## B7Z5V6 (Lysosomal alpha-glucosidase) in Homo sapiens

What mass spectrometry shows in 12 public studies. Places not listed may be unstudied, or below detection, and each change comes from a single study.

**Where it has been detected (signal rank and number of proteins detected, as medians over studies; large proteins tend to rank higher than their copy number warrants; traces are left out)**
• macrophages	no. 900 of 3900 (1 study)
• interventricular septum	no. 1300 of 5400 (1 study)
• intervertebral disc (Homo sapiens with Mycobacterium tuberculosis)	no. 750 of 1400 (1 study)
• coronary artery smooth muscle cells	no. 1200 of 3400 (1 study)
• intervertebral disc	no. 830 of 1400 (1 study)
• liver microtissues	no. 860 of 1300 (1 study)
• hTERT-BJ-5ta fibroblasts	no. 1400 of 2300 (1 study)
• colon organoids	no. 1800 of 3300 (1 study)
• kidney organoids	no. 2100 of 4200 (1 study)
• HepG2 cells	no. 4500 of 7800 (1 study)

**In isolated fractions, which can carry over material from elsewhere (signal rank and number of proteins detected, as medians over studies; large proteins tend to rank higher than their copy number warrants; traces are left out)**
• A549 cells, late endosomes (Homo sapiens with Influenza A virus)	no. 380 of 7200 (1 study)
• MDA-MB-231 cells, extracellular vesicles	no. 490 of 1900 (1 study)
• A549 cells, early endosomes (Homo sapiens with Influenza A virus)	no. 1900 of 7400 (1 study)

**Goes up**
• surgically resected breast tissue from patients with triple-negative breast cancer | triple-negative breast tumor vs matched adjacent non-tumor tissue | 2.3-fold (n=9)

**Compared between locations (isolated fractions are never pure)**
• Homo sapiens A549 cells | late vs early endosomes, infected without amphotericin B | 8.4-fold higher (n=3)